Title: ampC, Beta-lactamase in Cupriavidus metallidurans [Q1LMH1]

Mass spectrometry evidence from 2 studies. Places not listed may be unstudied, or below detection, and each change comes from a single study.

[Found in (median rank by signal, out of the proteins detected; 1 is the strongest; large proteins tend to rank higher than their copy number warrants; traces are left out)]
  cultured cells  #850 of 1900 (2 studies, 360 to 1300)

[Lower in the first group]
  copper ions (3 days) vs untreated — Cupriavidus metallidurans CH34 cells in mineral water — 4.2-fold (n=3)
  copper ions (4 days) vs untreated — Cupriavidus metallidurans CH34 cells in mineral water — 11-fold (n=3)